Title: POLR2F – RNA polymerase II, I and III subunit F, Sus scrofa

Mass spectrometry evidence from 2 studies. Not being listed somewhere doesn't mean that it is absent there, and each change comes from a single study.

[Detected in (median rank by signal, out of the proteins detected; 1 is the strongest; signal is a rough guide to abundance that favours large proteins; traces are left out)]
* longissimus dorsi muscle: no. 1400 of 5100 (1 study)
* pancreas: no. 3700 of 6900 (1 study)

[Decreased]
* 6 months vs 0 months old, large-body Lijiang pigs, in longissimus dorsi muscle of large-body Lijiang pigs: 2.1x (n=3)
* 6 months vs 0 months old, small-body Lijiang pigs, in longissimus dorsi muscle of small-body Lijiang pigs: 1.9x (n=3)